**Francisella tularensis rpmE (Large ribosomal subunit protein bL31)**

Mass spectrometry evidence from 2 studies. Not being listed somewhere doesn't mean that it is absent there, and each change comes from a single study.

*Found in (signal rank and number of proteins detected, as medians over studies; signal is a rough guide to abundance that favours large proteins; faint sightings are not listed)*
cultured cells	rank 300 of 1300 (1 study)

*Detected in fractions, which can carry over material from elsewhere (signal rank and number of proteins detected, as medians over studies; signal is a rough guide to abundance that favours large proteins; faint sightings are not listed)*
cultured cells, membranes	rank 120 of 1100 (1 study)

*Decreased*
lpxD1 null mutant vs wild type, both at 18 °C [membrane-enriched fraction of Francisella tularensis subsp. novicida U112 cultures]: 1.8x (n=3)
lpxD1 null mutant vs wild type, both at 21 °C [membrane-enriched fraction of Francisella tularensis subsp. novicida U112 cultures]: 2.6x (n=3)
lpxD1 null mutant vs wild type, both at 25 °C [membrane-enriched fraction of Francisella tularensis subsp. novicida U112 cultures]: 2.1x (n=3)